# Caenorhabditis elegans CELE_T22F3.3 Alpha-1,4 glucan phosphorylase

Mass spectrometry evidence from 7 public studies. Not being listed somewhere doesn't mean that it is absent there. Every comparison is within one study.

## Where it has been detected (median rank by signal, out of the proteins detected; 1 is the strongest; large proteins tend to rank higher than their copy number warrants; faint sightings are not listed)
• dauer larva | rank 63 of 3100 (1 study)
• larva | rank 120 of 3300 (1 study)
• whole body | rank 250 of 4700 (5 studies, 40 to 430)
• whole body (Caenorhabditis elegans with Salmonella enterica) | rank 91 of 320 (1 study)
• germline | rank 140 of 720 (1 study)

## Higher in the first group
• whole adult C. elegans worms; daf-2(e1370) vs wild type, both at day 15 of adulthood: 2.5-fold (n=4)